# St3gal3 – CMP-N-acetylneuraminate-beta-1,4-galactoside alpha-2,3-sialyltransferase, Mus musculus

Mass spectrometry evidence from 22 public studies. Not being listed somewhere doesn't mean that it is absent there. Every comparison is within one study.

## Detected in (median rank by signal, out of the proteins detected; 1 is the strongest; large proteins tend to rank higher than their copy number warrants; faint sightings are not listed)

- intestinal crypts; rank 2000 of 4100 (1 study)
- colon epithelial cells; rank 3200 of 6800 (3 studies, 1700 to 4300)
- forebrain excitatory neurons; rank 2900 of 4700 (1 study)
- colon epithelium (Mus musculus with Citrobacter rodentium); rank 3400 of 6300 (1 study)
- liver; rank 4100 of 7400 (8 studies, middle half 3900 to 4700)
- colon; rank 4800 of 8800 (1 study)
- large intestine; rank 4400 of 7300 (1 study)
- embryonic fibroblasts; rank 4900 of 9000 (1 study)
- cortex; rank 4200 of 6700 (1 study)
- hepatocytes; rank 4500 of 7100 (2 studies, 4000 to 5100)
- hippocampus; rank 4600 of 6800 (1 study)
- brain; rank 6400 of 9400 (1 study)

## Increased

- p62 T352A knock-in vs p62 wild type, both with hepatocyte Atg7 knockout — cytoplasmic fraction of livers from 3-month-old C57BL/6 mice — 2.5×

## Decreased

- wild-type Citrobacter rodentium infection vs uninfected — intestinal epithelial cells isolated from the colon of mice — 1.6× (n=2)
- arachidonic acid-rich ARASCO oil diet vs standard HFFC diet, in Faah S268D knock-in mice — liver of adult mice fed a high-fat, high-fructose, high-cholesterol (HFFC) diet — 1.5× (n=7)

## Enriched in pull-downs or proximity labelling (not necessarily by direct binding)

- LysoTag (L+) lysosome IP vs control (L-) IP — lysosome immunoprecipitates from liver of adult mice — 52× (n=3)